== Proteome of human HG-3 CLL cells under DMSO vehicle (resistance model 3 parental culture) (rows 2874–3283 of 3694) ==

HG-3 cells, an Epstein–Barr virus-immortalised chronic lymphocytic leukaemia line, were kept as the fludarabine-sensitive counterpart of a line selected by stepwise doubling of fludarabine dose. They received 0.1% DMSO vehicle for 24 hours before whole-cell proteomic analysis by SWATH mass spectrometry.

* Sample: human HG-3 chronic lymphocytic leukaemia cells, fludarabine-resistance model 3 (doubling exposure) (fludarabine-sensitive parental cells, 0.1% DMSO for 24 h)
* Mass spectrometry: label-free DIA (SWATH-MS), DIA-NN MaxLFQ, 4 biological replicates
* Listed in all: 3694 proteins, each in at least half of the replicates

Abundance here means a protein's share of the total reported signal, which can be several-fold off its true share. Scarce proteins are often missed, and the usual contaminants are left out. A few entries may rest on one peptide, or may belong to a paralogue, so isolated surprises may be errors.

* DCAKD – Dephospho-CoA kinase domain-containing protein: 37 ppm
* KLC4 – Kinesin light chain 4: 36 ppm
* NHLRC2 – NHL repeat-containing protein 2: 36 ppm
* NT5DC3 – 5'-nucleotidase domain-containing protein 3: 36 ppm
* FBXO7 – F-box only protein 7: 36 ppm
* SLC4A2 – Anion exchange protein 2: 36 ppm
* ARHGAP15 – Rho GTPase-activating protein 15: 36 ppm
* STK38L – Serine/threonine-protein kinase 38-like: 36 ppm
* SUGP2 – SURP and G-patch domain-containing protein 2: 36 ppm
* CD82 – CD82 antigen: 36 ppm
* HELLS – Lymphoid-specific helicase: 36 ppm
* GNE – Bifunctional UDP-N-acetylglucosamine 2-epimerase/N-acetylmannosamine kinase: 36 ppm
* CLPTM1 – Putative lipid scramblase CLPTM1: 36 ppm
* STAT5B – Signal transducer and activator of transcription 5B: 36 ppm
* TDP1 – Tyrosyl-DNA phosphodiesterase 1: 36 ppm
* SNX8 – Sorting nexin-8: 36 ppm
* SDAD1 – Protein SDA1 homolog: 36 ppm
* NACC1 – Nucleus accumbens-associated protein 1: 36 ppm
* RHOT1 – Mitochondrial Rho GTPase 1: 36 ppm
* VIRMA – Protein virilizer homolog: 35 ppm
* PPP3CC – Serine/threonine-protein phosphatase 2B catalytic subunit gamma isoform: 35 ppm
* PCM1 – Pericentriolar material 1 protein: 35 ppm
* STX18 – Syntaxin-18: 35 ppm
* SPTLC2 – Serine palmitoyltransferase 2: 35 ppm
* XRCC4 – DNA repair protein XRCC4: 35 ppm
* LPCAT4 – Lysophospholipid acyltransferase LPCAT4: 35 ppm
* AKR7A2 – Aflatoxin B1 aldehyde reductase member 2: 35 ppm
* NOP16 – Nucleolar protein 16: 35 ppm
* PHRF1 – PHD and RING finger domain-containing protein 1: 35 ppm
* SIRPA – Tyrosine-protein phosphatase non-receptor type substrate 1: 35 ppm
* PNPLA6 – Patatin-like phospholipase domain-containing protein 6: 35 ppm
* MIA3 – Transport and Golgi organization protein 1 homolog: 35 ppm
* LETMD1 – LETM1 domain-containing protein 1: 35 ppm
* CPNE8 – Copine-8: 35 ppm
* SETX – Probable helicase senataxin: 35 ppm
* SNX17 – Sorting nexin-17: 35 ppm
* MYEF2 – Myelin expression factor 2: 35 ppm
* CAMK4 – Calcium/calmodulin-dependent protein kinase type IV: 35 ppm
* RAP2B – Ras-related protein Rap-2b: 35 ppm
* NUDT4 – Diphosphoinositol polyphosphate phosphohydrolase 2: 35 ppm
* MTMR14 – Phosphatidylinositol-3,5-bisphosphate 3-phosphatase MTMR14: 35 ppm
* EIPR1 – EARP and GARP complex-interacting protein 1: 35 ppm
* SRPK1 – SRSF protein kinase 1: 34 ppm
* TFEB – Transcription factor EB: 34 ppm
* MTOR – Serine/threonine-protein kinase mTOR: 34 ppm
* ORC5 – Origin recognition complex subunit 5: 34 ppm
* MMAA – Methylmalonic aciduria type A protein, mitochondrial: 34 ppm
* PCF11 – Pre-mRNA cleavage complex 2 protein Pcf11: 34 ppm
* MED17 – Mediator of RNA polymerase II transcription subunit 17: 34 ppm
* RNF20 – E3 ubiquitin-protein ligase BRE1A: 34 ppm
* CD300A – CMRF35-like molecule 8: 34 ppm
* DHX37 – Probable ATP-dependent RNA helicase DHX37: 34 ppm
* PCCB – Propionyl-CoA carboxylase beta chain, mitochondrial: 34 ppm
* SLC1A5 – Neutral amino acid transporter B(0): 34 ppm
* APTX – Aprataxin: 34 ppm
* PARP9 – Protein mono-ADP-ribosyltransferase PARP9: 34 ppm
* MAP2K3 – Dual specificity mitogen-activated protein kinase kinase 3: 34 ppm
* PEX11B – Peroxisomal membrane protein 11B: 34 ppm
* SLC9A7 – Sodium/hydrogen exchanger 7: 34 ppm
* NOL8 – Nucleolar protein 8: 34 ppm
* TARBP1 – tRNA (guanosine(18)-2'-O)-methyltransferase TARBP1: 34 ppm
* SGPL1 – Sphingosine-1-phosphate lyase 1: 34 ppm
* ARFGAP1 – ADP-ribosylation factor GTPase-activating protein 1: 34 ppm
* ENGASE – Cytosolic endo-beta-N-acetylglucosaminidase: 34 ppm
* FOXK1 – Forkhead box protein K1: 34 ppm
* PTRH2 – Peptidyl-tRNA hydrolase 2, mitochondrial: 34 ppm
* MCM3AP – Germinal-center associated nuclear protein: 34 ppm
* PNKP – Bifunctional polynucleotide phosphatase/kinase: 34 ppm
* CASC3 – Protein CASC3: 34 ppm
* ADI1 – Acireductone dioxygenase: 34 ppm
* TRIP4 – Activating signal cointegrator 1: 34 ppm
* CIAO2A – Cytosolic iron-sulfur assembly component 2A: 34 ppm
* GLG1 – Golgi apparatus protein 1: 34 ppm
* CLTA – Clathrin light chain A: 34 ppm
* MRPL24 – Large ribosomal subunit protein uL24m: 34 ppm
* COQ6 – Ubiquinone biosynthesis monooxygenase COQ6, mitochondrial: 34 ppm
* CAMK2G – Calcium/calmodulin-dependent protein kinase type II subunit gamma: 34 ppm
* LCK – Tyrosine-protein kinase Lck: 34 ppm
* NEMF – Ribosome quality control complex subunit NEMF: 33 ppm
* NUP85 – Nuclear pore complex protein Nup85: 33 ppm
* DYNLL1 – Dynein light chain 1, cytoplasmic: 33 ppm
* POLR3F – DNA-directed RNA polymerase III subunit RPC6: 33 ppm
* ADPGK – ADP-dependent glucokinase: 33 ppm
* MPHOSPH10 – U3 small nucleolar ribonucleoprotein protein MPP10: 33 ppm
* TIMM10 – Mitochondrial import inner membrane translocase subunit Tim10: 33 ppm
* EXOSC5 – Exosome complex component RRP46: 33 ppm
* SH3GLB2 – Endophilin-B2: 33 ppm
* DPH5 – Diphthine methyl ester synthase: 33 ppm
* RINT1 – RAD50-interacting protein 1: 33 ppm
* RBM7 – RNA-binding protein 7: 33 ppm
* TRIM24 – Transcription intermediary factor 1-alpha: 33 ppm
* RRAS2 – Ras-related protein R-Ras2: 33 ppm
* PPP2R5C – Serine/threonine-protein phosphatase 2A 56 kDa regulatory subunit gamma isoform: 33 ppm
* PLOD3 – Multifunctional procollagen lysine hydroxylase and glycosyltransferase LH3: 33 ppm
* INTS8 – Integrator complex subunit 8: 33 ppm
* TFIP11 – Tuftelin-interacting protein 11: 33 ppm
* CDC27 – Cell division cycle protein 27 homolog: 33 ppm
* ELOC – Elongin-C: 33 ppm
* MCTS1 – Malignant T-cell-amplified sequence 1: 33 ppm
* GPAA1 – GPI-anchor transamidase component GPAA1: 33 ppm
* ZNF598 – E3 ubiquitin-protein ligase ZNF598: 33 ppm
* SLC25A20 – Mitochondrial carnitine/acylcarnitine carrier protein: 33 ppm
* PCYOX1 – Prenylcysteine oxidase 1: 33 ppm
* NCDN – Neurochondrin: 33 ppm
* STK38 – Serine/threonine-protein kinase 38: 33 ppm
* MAP1S – Microtubule-associated protein 1S: 33 ppm
* WASHC4 – WASH complex subunit 4: 33 ppm
* MFN1 – Mitofusin-1: 33 ppm
* TRAPPC9 – Trafficking protein particle complex subunit 9: 33 ppm
* AIDA – Axin interactor, dorsalization-associated protein: 33 ppm
* TRIM27 – Zinc finger protein RFP: 33 ppm
* TATDN1 – Deoxyribonuclease TATDN1: 32 ppm
* LSG1 – Large subunit GTPase 1 homolog: 32 ppm
* PAWR – PRKC apoptosis WT1 regulator protein: 32 ppm
* DNLZ – DNL-type zinc finger protein: 32 ppm
* ZGPAT – Zinc finger CCCH-type with G patch domain-containing protein: 32 ppm
* ACTR8 – Actin-related protein 8: 32 ppm
* HSD17B8 – (3R)-3-hydroxyacyl-CoA dehydrogenase: 32 ppm
* OARD1 – ADP-ribose glycohydrolase OARD1: 32 ppm
* VHL – von Hippel-Lindau disease tumor suppressor: 32 ppm
* BORCS6 – BLOC-1-related complex subunit 6: 32 ppm
* INPP1 – Inositol polyphosphate 1-phosphatase: 32 ppm
* ACAP2 – Arf-GAP with coiled-coil, ANK repeat and PH domain-containing protein 2: 32 ppm
* TTC9 – Tetratricopeptide repeat protein 9A: 32 ppm
* MSTO1 – Protein misato homolog 1: 32 ppm
* TCF25 – Ribosome quality control complex subunit TCF25: 32 ppm
* CBX1 – Chromobox protein homolog 1: 32 ppm
* DHPS – Deoxyhypusine synthase: 32 ppm
* AKAP1 – A-kinase anchor protein 1, mitochondrial: 32 ppm
* EIF2B3 – Translation initiation factor eIF2B subunit gamma: 32 ppm
* LCMT1 – Leucine carboxyl methyltransferase 1: 32 ppm
* PPOX – Protoporphyrinogen oxidase: 32 ppm
* CRK – Adapter molecule crk: 32 ppm
* PIN1 – Peptidyl-prolyl cis-trans isomerase NIMA-interacting 1: 32 ppm
* USP4 – Ubiquitin carboxyl-terminal hydrolase 4: 32 ppm
* TM9SF4 – Transmembrane 9 superfamily member 4: 32 ppm
* DCTD – Deoxycytidylate deaminase: 32 ppm
* ARPC1A – Actin-related protein 2/3 complex subunit 1A: 32 ppm
* CFAP20 – Cilia- and flagella-associated protein 20: 32 ppm
* SYNE2 – Nesprin-2: 32 ppm
* PLEKHA2 – Pleckstrin homology domain-containing family A member 2: 31 ppm
* IFIH1 – Interferon-induced helicase C domain-containing protein 1: 31 ppm
* EXOC1 – Exocyst complex component 1: 31 ppm
* SMARCD2 – SWI/SNF-related matrix-associated actin-dependent regulator of chromatin subfamily D member 2: 31 ppm
* EXOC8 – Exocyst complex component 8: 31 ppm
* PAX5 – Paired box protein Pax-5: 31 ppm
* AMDHD2 – N-acetylglucosamine-6-phosphate deacetylase: 31 ppm
* ZHX2 – Zinc fingers and homeoboxes protein 2: 31 ppm
* TBC1D10C – Carabin: 31 ppm
* ELMOD2 – ELMO domain-containing protein 2: 31 ppm
* NEK7 – Serine/threonine-protein kinase Nek7: 31 ppm
* DHX36 – ATP-dependent DNA/RNA helicase DHX36: 31 ppm
* PHF23 – PHD finger protein 23: 31 ppm
* GHDC – GH3 domain-containing protein: 31 ppm
* GPATCH8 – G patch domain-containing protein 8: 31 ppm
* TERF2IP – Telomeric repeat-binding factor 2-interacting protein 1: 31 ppm
* XPNPEP3 – Xaa-Pro aminopeptidase 3: 31 ppm
* ARAF – Serine/threonine-protein kinase A-Raf: 31 ppm
* STT3B – Dolichyl-diphosphooligosaccharide--protein glycosyltransferase subunit STT3B: 31 ppm
* PNPO – Pyridoxine-5'-phosphate oxidase: 31 ppm
* YTHDF3 – YTH domain-containing family protein 3: 31 ppm
* CCNT1 – Cyclin-T1: 31 ppm
* ETS1 – Protein C-ets-1: 31 ppm
* YEATS4 – YEATS domain-containing protein 4: 31 ppm
* BPNT2 – Golgi-resident adenosine 3',5'-bisphosphate 3'-phosphatase: 30 ppm
* PPIL2 – RING-type E3 ubiquitin-protein ligase PPIL2: 30 ppm
* SHOC2 – Leucine-rich repeat protein SHOC-2: 30 ppm
* RBM47 – RNA-binding protein 47: 30 ppm
* METAP2 – Methionine aminopeptidase 2: 30 ppm
* SCFD2 – Sec1 family domain-containing protein 2: 30 ppm
* RABGAP1L – Rab GTPase-activating protein 1-like: 30 ppm
* MT-ND5 – NADH-ubiquinone oxidoreductase chain 5: 30 ppm
* TOR3A – Torsin-3A: 30 ppm
* SAMD9 – Sterile alpha motif domain-containing protein 9: 30 ppm
* TBC1D13 – TBC1 domain family member 13: 30 ppm
* NOC3L – Nucleolar complex protein 3 homolog: 30 ppm
* NBAS – NBAS subunit of NRZ tethering complex: 30 ppm
* VPS26B – Vacuolar protein sorting-associated protein 26B: 30 ppm
* NKAP – NF-kappa-B-activating protein: 30 ppm
* CBLB – E3 ubiquitin-protein ligase CBL-B: 30 ppm
* COX7A2L – Cytochrome c oxidase subunit 7A2-like, mitochondrial: 30 ppm
* MIPEP – Mitochondrial intermediate peptidase: 30 ppm
* LMF2 – Lipase maturation factor 2: 30 ppm
* SEMA4A – Semaphorin-4A: 30 ppm
* POLR3B – DNA-directed RNA polymerase III subunit RPC2: 30 ppm
* RAB38 – Ras-related protein Rab-38: 30 ppm
* DGKZ – Diacylglycerol kinase zeta: 30 ppm
* GET4 – Golgi to ER traffic protein 4 homolog: 30 ppm
* CLTB – Clathrin light chain B: 30 ppm
* CARD19 – Caspase recruitment domain-containing protein 19: 29 ppm
* INTS13 – Integrator complex subunit 13: 29 ppm
* RAB4B – Ras-related protein Rab-4B: 29 ppm
* DHX29 – ATP-dependent RNA helicase DHX29: 29 ppm
* ARHGAP4 – Rho GTPase-activating protein 4: 29 ppm
* CLCN7 – H(+)/Cl(-) exchange transporter 7: 29 ppm
* CASP4 – Caspase-4: 29 ppm
* PPM1F – Protein phosphatase 1F: 29 ppm
* GRIPAP1 – GRIP1-associated protein 1: 29 ppm
* NT5C3B – 7-methylguanosine phosphate-specific 5'-nucleotidase: 29 ppm
* NDUFAF4 – NADH dehydrogenase [ubiquinone] 1 alpha subcomplex assembly factor 4: 29 ppm
* OAS3 – 2'-5'-oligoadenylate synthase 3: 29 ppm
* TRIP13 – Pachytene checkpoint protein 2 homolog: 29 ppm
* NELFB – Negative elongation factor B: 29 ppm
* FHIT – Bis(5'-adenosyl)-triphosphatase: 29 ppm
* BECN1 – Beclin-1: 29 ppm
* RARS2 – Probable arginine--tRNA ligase, mitochondrial: 29 ppm
* HPS5 – BLOC-2 complex member HPS5: 29 ppm
* CARD16 – Caspase recruitment domain-containing protein 16: 29 ppm
* SURF6 – Surfeit locus protein 6: 29 ppm
* ANAPC5 – Anaphase-promoting complex subunit 5: 29 ppm
* MED20 – Mediator of RNA polymerase II transcription subunit 20: 29 ppm
* SELENOH – Selenoprotein H: 29 ppm
* NDUFS7 – NADH dehydrogenase [ubiquinone] iron-sulfur protein 7, mitochondrial: 29 ppm
* DGKE – Diacylglycerol kinase epsilon: 29 ppm
* PCCA – Propionyl-CoA carboxylase alpha chain, mitochondrial: 29 ppm
* PDHX – Pyruvate dehydrogenase protein X component, mitochondrial: 29 ppm
* VTI1B – Vesicle transport through interaction with t-SNAREs homolog 1B: 29 ppm
* FLI1 – Friend leukemia integration 1 transcription factor: 29 ppm
* CHP1 – Calcineurin B homologous protein 1: 29 ppm
* ANAPC7 – Anaphase-promoting complex subunit 7: 28 ppm
* DIDO1 – Death-inducer obliterator 1: 28 ppm
* MAPK14 – Mitogen-activated protein kinase 14: 28 ppm
* TST – Thiosulfate sulfurtransferase: 28 ppm
* TSEN34 – tRNA-splicing endonuclease subunit Sen34: 28 ppm
* CYBRD1 – Plasma membrane ascorbate-dependent reductase CYBRD1: 28 ppm
* CDK5 – Cyclin-dependent kinase 5: 28 ppm
* TIMM10B – Mitochondrial import inner membrane translocase subunit Tim10 B: 28 ppm
* BAZ2A – Bromodomain adjacent to zinc finger domain protein 2A: 28 ppm
* HIRA – Protein HIRA: 28 ppm
* SELENOF – Selenoprotein F: 28 ppm
* PDF – Peptide deformylase, mitochondrial: 28 ppm
* NUP42 – Nucleoporin NUP42: 28 ppm
* DDX28 – Probable ATP-dependent RNA helicase DDX28: 28 ppm
* POLA1 – DNA polymerase alpha catalytic subunit: 28 ppm
* PDSS2 – All trans-polyprenyl-diphosphate synthase PDSS2: 28 ppm
* GABARAPL2 – Gamma-aminobutyric acid receptor-associated protein-like 2: 28 ppm
* FHIP2A – FHF complex subunit HOOK interacting protein 2A: 28 ppm
* ACOX1 – Peroxisomal acyl-coenzyme A oxidase 1: 28 ppm
* SYNRG – Synergin gamma: 28 ppm
* ERLIN1 – Erlin-1: 28 ppm
* ARFGEF2 – Brefeldin A-inhibited guanine nucleotide-exchange protein 2: 28 ppm
* PPP4R1 – Serine/threonine-protein phosphatase 4 regulatory subunit 1: 27 ppm
* OTULIN – Ubiquitin thioesterase otulin: 27 ppm
* POGLUT1 – Protein O-glucosyltransferase 1: 27 ppm
* CTNNA1 – Catenin alpha-1: 27 ppm
* MYD88 – Myeloid differentiation primary response protein MyD88: 27 ppm
* CDK4 – Cyclin-dependent kinase 4: 27 ppm
* INO80E – INO80 complex subunit E: 27 ppm
* MRPL55 – Large ribosomal subunit protein mL55: 27 ppm
* EED – Polycomb protein EED: 27 ppm
* RPS6KA4 – Ribosomal protein S6 kinase alpha-4: 27 ppm
* MAD2L1BP – MAD2L1-binding protein: 27 ppm
* MED24 – Mediator of RNA polymerase II transcription subunit 24: 27 ppm
* DCTN6 – Dynactin subunit 6: 27 ppm
* NDUFAF2 – NADH dehydrogenase [ubiquinone] 1 alpha subcomplex assembly factor 2: 27 ppm
* TMEM126A – Transmembrane protein 126A: 27 ppm
* TMEM70 – Transmembrane protein 70, mitochondrial: 27 ppm
* HACL1 – 2-hydroxyacyl-CoA lyase 1: 27 ppm
* RDH14 – Retinol dehydrogenase 14: 27 ppm
* TRIM65 – E3 ubiquitin-protein ligase TRIM65: 27 ppm
* EXOC4 – Exocyst complex component 4: 27 ppm
* B4GALT1 – Beta-1,4-galactosyltransferase 1: 27 ppm
* HIP1R – Huntingtin-interacting protein 1-related protein: 26 ppm
* UNC13D – Protein unc-13 homolog D: 26 ppm
* HTRA2 – Serine protease HTRA2, mitochondrial: 26 ppm
* WDR26 – WD repeat-containing protein 26: 26 ppm
* SNRPB – Small nuclear ribonucleoprotein-associated proteins B and B': 26 ppm
* MAP4K2 – Mitogen-activated protein kinase kinase kinase kinase 2: 26 ppm
* COPS7B – COP9 signalosome complex subunit 7b: 26 ppm
* GNPDA2 – Glucosamine-6-phosphate deaminase 2: 26 ppm
* CASP8 – Caspase-8: 26 ppm
* CFDP1 – Craniofacial development protein 1: 26 ppm
* TOR1AIP2 – Torsin-1A-interacting protein 2: 26 ppm
* ORC4 – Origin recognition complex subunit 4: 26 ppm
* VRK2 – Serine/threonine-protein kinase VRK2: 26 ppm
* TRAF3IP3 – TRAF3-interacting JNK-activating modulator: 26 ppm
* HECTD3 – E3 ubiquitin-protein ligase HECTD3: 26 ppm
* METTL1 – tRNA (guanine-N(7)-)-methyltransferase: 26 ppm
* RNF214 – RING finger protein 214: 26 ppm
* SFSWAP – Splicing factor, suppressor of white-apricot homolog: 26 ppm
* YIF1A – Protein YIF1A: 26 ppm
* SSH1 – Protein phosphatase Slingshot homolog 1: 26 ppm
* TSC22D4 – TSC22 domain family protein 4: 26 ppm
* MRPL44 – Large ribosomal subunit protein mL44: 26 ppm
* NUDT1 – Oxidized purine nucleoside triphosphate hydrolase: 26 ppm
* MYO5A – Unconventional myosin-Va: 26 ppm
* CHTOP – Chromatin target of PRMT1 protein: 26 ppm
* VPS28 – Vacuolar protein sorting-associated protein 28 homolog: 26 ppm
* RAB10 – Ras-related protein Rab-10: 26 ppm
* GLA – Alpha-galactosidase A: 26 ppm
* FCHO1 – F-BAR domain only protein 1: 26 ppm
* ABHD11 – sn-1-specific diacylglycerol lipase ABHD11: 26 ppm
* XIAP – E3 ubiquitin-protein ligase XIAP: 25 ppm
* VPS35L – VPS35 endosomal protein-sorting factor-like: 25 ppm
* CPT1A – Carnitine O-palmitoyltransferase 1, liver isoform: 25 ppm
* DAXX – Death domain-associated protein 6: 25 ppm
* TIMM29 – Mitochondrial import inner membrane translocase subunit Tim29: 25 ppm
* DPYD – Dihydropyrimidine dehydrogenase [NADP(+)]: 25 ppm
* RRP1B – Ribosomal RNA processing protein 1 homolog B: 25 ppm
* ERG28 – Ergosterol biosynthetic protein 28 homolog: 25 ppm
* RNF25 – E3 ubiquitin-protein ligase RNF25: 25 ppm
* DNAJC10 – DnaJ homolog subfamily C member 10: 25 ppm
* HAAO – 3-hydroxyanthranilate 3,4-dioxygenase: 25 ppm
* ITGA4 – Integrin alpha-4: 25 ppm
* TLE5 – TLE family member 5: 25 ppm
* TBL1XR1 – F-box-like/WD repeat-containing protein TBL1XR1: 25 ppm
* ACYP1 – Acylphosphatase-1: 25 ppm
* PPP1R10 – Serine/threonine-protein phosphatase 1 regulatory subunit 10: 25 ppm
* OSBPL7 – Oxysterol-binding protein-related protein 7: 25 ppm
* ITGB1 – Integrin beta-1: 25 ppm
* AP5Z1 – AP-5 complex subunit zeta-1: 25 ppm
* ENDOG – Endonuclease G, mitochondrial: 25 ppm
* STAM – Signal transducing adapter molecule 1: 25 ppm
* COMMD9 – COMM domain-containing protein 9: 25 ppm
* TOR1A – Torsin-1A: 25 ppm
* MINK1 – Misshapen-like kinase 1: 25 ppm
* RBPJ – Recombining binding protein suppressor of hairless: 25 ppm
* GFM2 – Ribosome-releasing factor 2, mitochondrial: 25 ppm
* ATG16L1 – Autophagy-related protein 16-1: 25 ppm
* MDC1 – Mediator of DNA damage checkpoint protein 1: 25 ppm
* ELP2 – Elongator complex protein 2: 25 ppm
* STAU2 – Double-stranded RNA-binding protein Staufen homolog 2: 24 ppm
* RALA – Ras-related protein Ral-A: 24 ppm
* KCTD10 – BTB/POZ domain-containing adapter for CUL3-mediated RhoA degradation protein 3: 24 ppm
* AKAP17A – A-kinase anchor protein 17A: 24 ppm
* ACTR1B – Beta-centractin: 24 ppm
* NADK – NAD kinase: 24 ppm
* ITCH – E3 ubiquitin-protein ligase Itchy homolog: 24 ppm
* UBE3C – Ubiquitin-protein ligase E3C: 24 ppm
* APLF – Aprataxin and PNK-like factor: 24 ppm
* HAX1 – HCLS1-associated protein X-1: 24 ppm
* RELB – Transcription factor RelB: 24 ppm
* PI4KB – Phosphatidylinositol 4-kinase beta: 24 ppm
* NMRAL1 – NmrA-like family domain-containing protein 1: 24 ppm
* FOCAD – Focadhesin: 24 ppm
* VAV2 – Guanine nucleotide exchange factor VAV2: 24 ppm
* RBM5 – RNA-binding protein 5: 24 ppm
* MRPS18C – Small ribosomal subunit protein bS18m: 24 ppm
* ADISSP – Adipose-secreted signaling protein: 24 ppm
* RANBP9 – Ran-binding protein 9: 24 ppm
* UBXN6 – UBX domain-containing protein 6: 24 ppm
* ELMO2 – Engulfment and cell motility protein 2: 24 ppm
* TARBP2 – RISC-loading complex subunit TARBP2: 24 ppm
* PANK2 – Pantothenate kinase 2, mitochondrial: 24 ppm
* IGSF8 – Immunoglobulin superfamily member 8: 24 ppm
* KPNA4 – Importin subunit alpha-3: 23 ppm
* ATP6V1F – V-type proton ATPase subunit F: 23 ppm
* CNP – 2',3'-cyclic-nucleotide 3'-phosphodiesterase: 23 ppm
* OGFOD3 – 2-oxoglutarate and iron-dependent oxygenase domain-containing protein 3: 23 ppm
* ARRB2 – Beta-arrestin-2: 23 ppm
* FBXO4 – F-box only protein 4: 23 ppm
* PRMT3 – Protein arginine N-methyltransferase 3: 23 ppm
* MEF2D – Myocyte-specific enhancer factor 2D: 23 ppm
* DENND1A – DENN domain-containing protein 1A: 23 ppm
* SMC5 – Structural maintenance of chromosomes protein 5: 23 ppm
* OCIAD2 – OCIA domain-containing protein 2: 23 ppm
* CDYL – Chromodomain Y-like protein: 23 ppm
* SPIN1 – Spindlin-1: 23 ppm
* CHD1L – Chromodomain-helicase-DNA-binding protein 1-like: 23 ppm
* PTER – N-acetyltaurine hydrolase: 23 ppm
* ATXN3 – Ataxin-3: 23 ppm
* SMARCD1 – SWI/SNF-related matrix-associated actin-dependent regulator of chromatin subfamily D member 1: 22 ppm
* VRK1 – Serine/threonine-protein kinase VRK1: 22 ppm
* UQCRQ – Cytochrome b-c1 complex subunit 8: 22 ppm
* ATP8A1 – Phospholipid-transporting ATPase IA: 22 ppm
* QRICH1 – Transcriptional regulator QRICH1: 22 ppm
* ABCC1 – Multidrug resistance-associated protein 1: 22 ppm
* TUBGCP3 – Gamma-tubulin complex component 3: 22 ppm
* MBNL1 – Muscleblind-like protein 1: 22 ppm
* RIMOC1 – RAB7A-interacting MON1-CCZ1 complex subunit 1: 22 ppm
* PHACTR4 – Phosphatase and actin regulator 4: 22 ppm
* GMEB2 – Glucocorticoid modulatory element-binding protein 2: 22 ppm
* FASTKD2 – FAST kinase domain-containing protein 2, mitochondrial: 22 ppm
* KAT8 – Histone acetyltransferase KAT8: 22 ppm
* DNMBP – Dynamin-binding protein: 22 ppm
* EPN1 – Epsin-1: 22 ppm
* USP11 – Ubiquitin carboxyl-terminal hydrolase 11: 22 ppm
* SETD3 – Actin-histidine N-methyltransferase: 22 ppm
* MEN1 – Menin: 22 ppm
* GTF2H4 – General transcription factor IIH subunit 4: 22 ppm
* RMDN3 – Regulator of microtubule dynamics protein 3: 21 ppm
* C2orf49 – Ashwin: 21 ppm
* GPM6A – Neuronal membrane glycoprotein M6-a: 21 ppm
* RING1 – E3 ubiquitin-protein ligase RING1: 21 ppm
* PPFIBP2 – Liprin-beta-2: 21 ppm
* MARK2 – Serine/threonine-protein kinase MARK2: 21 ppm
* USP13 – Ubiquitin carboxyl-terminal hydrolase 13: 21 ppm
* ZNRD2 – Protein ZNRD2: 21 ppm
* ERMP1 – Endoplasmic reticulum metallopeptidase 1: 21 ppm
* KAT7 – Histone acetyltransferase KAT7: 21 ppm
* PM20D2 – Xaa-Arg dipeptidase: 21 ppm
* GGA1 – ADP-ribosylation factor-binding protein GGA1: 21 ppm
* PARL – Presenilin-associated rhomboid-like protein, mitochondrial: 21 ppm
* METTL14 – N(6)-adenosine-methyltransferase non-catalytic subunit METTL14: 21 ppm
* DUS2 – tRNA-dihydrouridine(20) synthase [NAD(P)+]-like: 21 ppm
* COPS7A – COP9 signalosome complex subunit 7a: 21 ppm
* ATL2 – Atlastin-2: 21 ppm
* WAC – WW domain-containing adapter protein with coiled-coil: 21 ppm
* AVEN – Cell death regulator Aven: 21 ppm
* DHX16 – Pre-mRNA-splicing factor ATP-dependent RNA helicase DHX16: 21 ppm
* ZNF609 – Zinc finger protein 609: 21 ppm
* H6PD – GDH/6PGL endoplasmic bifunctional protein: 21 ppm
* ATG5 – Autophagy protein 5: 21 ppm
* ZZEF1 – Zinc finger ZZ-type and EF-hand domain-containing protein 1: 21 ppm
* RAPGEF6 – Rap guanine nucleotide exchange factor 6: 21 ppm
* RRP7A – Ribosomal RNA-processing protein 7 homolog A: 21 ppm
* DOCK11 – Dedicator of cytokinesis protein 11: 21 ppm
* TMED1 – Transmembrane emp24 domain-containing protein 1: 21 ppm
* SAAL1 – Protein SAAL1: 21 ppm
* SLC35B2 – Adenosine 3'-phospho 5'-phosphosulfate transporter 1: 21 ppm